## Cingulin (CGN) in Canis lupus

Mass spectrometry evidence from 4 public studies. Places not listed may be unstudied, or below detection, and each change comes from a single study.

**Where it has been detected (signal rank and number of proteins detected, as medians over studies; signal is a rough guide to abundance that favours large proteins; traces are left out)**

MDCK cells (Canis lupus familiaris with Influenza A virus)	#560 of 1300 (1 study)
SI-6 cells (Canis lupus familiaris with Influenza A virus)	#650 of 1300 (1 study)
mammary tumor	#1200 of 2000 (1 study)

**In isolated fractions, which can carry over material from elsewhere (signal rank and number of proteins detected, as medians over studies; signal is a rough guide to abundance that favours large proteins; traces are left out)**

jejunum, mucus	#500 of 3500 (1 study)
proximal colon, mucus	#710 of 3200 (1 study)
distal colon, mucus	#800 of 3600 (1 study)
ileum, mucus	#840 of 3100 (1 study)

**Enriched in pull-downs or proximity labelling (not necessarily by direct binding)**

anti-GFP pull-downs from MDCK-C7 cells expressing tagged human claudins or GFP; claudin 1 pull-down vs GFP alone: quantified only in Claudin 1 (n=4)